# Arabidopsis thaliana PAE11, Pectin acetylesterase 11

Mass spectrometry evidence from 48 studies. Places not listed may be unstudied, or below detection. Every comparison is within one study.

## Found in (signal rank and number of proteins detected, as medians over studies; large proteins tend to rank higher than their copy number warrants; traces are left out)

leaf epidermis [no. 240 of 3700 (1 study)]
leaf epidermis (Arabidopsis thaliana with Fusarium graminearum) [no. 290 of 3600 (1 study)]
seedling (Arabidopsis thaliana with Actinacidiphila bryophytorum) [no. 690 of 2400 (1 study)]
seedling (Arabidopsis thaliana with Actinacidiphila cocklensis) [no. 740 of 2400 (1 study)]
leaf [no. 1100 of 3100 (8 studies, middle half 680 to 1400)]
seed [no. 1800 of 7800 (1 study)]
root [no. 1700 of 5700 (6 studies, 450 to 2000)]
rosette [no. 1300 of 3100 (4 studies, 880 to 2100)]
seedling [no. 1500 of 4000 (17 studies, middle half 1100 to 1900)]
whole plant [no. 1800 of 4600 (5 studies, 1500 to 2500)]
shoot [no. 1800 of 4400 (5 studies, 590 to 2400)]
cell suspension culture [no. 3300 of 4800 (1 study)]

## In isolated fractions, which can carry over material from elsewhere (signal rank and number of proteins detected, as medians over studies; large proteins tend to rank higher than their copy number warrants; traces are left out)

leaf apoplast, apoplastic fluid (Arabidopsis thaliana with Albugo candida) [no. 25 of 2000 (1 study)]
leaf apoplast, apoplastic fluid (Arabidopsis thaliana with Albugo laibachii) [no. 64 of 2000 (1 study)]
leaf apoplast, apoplastic fluid [no. 55 of 1400 (2 studies, 25 to 85)]
rosette, apoplast [no. 42 of 820 (1 study)]
hypocotyl, cytosol [no. 720 of 2900 (1 study)]
seed, monosomes [no. 1600 of 6300 (1 study)]

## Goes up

phosphate vs phosphite [Arabidopsis thaliana suspension cell cultures]: 1.8-fold (n=4)
Albugo candida Nc2 infection (10 days) vs uninfected [apoplastic fluid from leaves of Arabidopsis thaliana]: 4.8-fold (n=3)
imbibed (48 h) vs freshly harvested seeds, polysomal fraction [seeds of Arabidopsis thaliana accession Col-0]: 7.4-fold (n=3)
150 mM NaCl for 2 days vs untreated, in Col-0 [seedlings of Arabidopsis thaliana Col-0]: 1.6-fold (n=3)

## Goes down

8 h high light vs normal light [leaves of 5-week-old Arabidopsis thaliana Col-0 plants]: 1.9-fold (n=4)
Cvi-0 vs Col-0, imbibed seeds, monosomal fraction [seeds of Arabidopsis thaliana accession Cvi-0 vs seeds of Arabidopsis thaliana accession Col-0]: 7.8-fold (n=3)
Cvi-0 vs Col-0, imbibed seeds, polysomal fraction [seeds of Arabidopsis thaliana accession Cvi-0 vs seeds of Arabidopsis thaliana accession Col-0]: 8.9-fold (n=3)
var1-1 mutant vs wild type, under cold stress at 12 °C [whole Arabidopsis thaliana plants]: 2.7-fold (n=3)
nitrogen starvation vs control with nitrogen [Arabidopsis thaliana Col-0 plants]: 3.3-fold (n=4)
nitrogen starvation vs control with nitrogen, in atg5 knockout [Arabidopsis thaliana plants]: 4.3-fold (n=4)
nitrogen starvation vs control with nitrogen, in atg7 knockout [Arabidopsis thaliana plants]: 2.5-fold (n=4)
nitrogen starvation vs control with nitrogen, in atg8 nine-gene mutant [Arabidopsis thaliana plants]: 3.2-fold (n=4)

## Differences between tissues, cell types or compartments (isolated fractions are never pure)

purified trichomes vs trichome-depleted leaf [Arabidopsis thaliana]: 6-fold higher (n=4)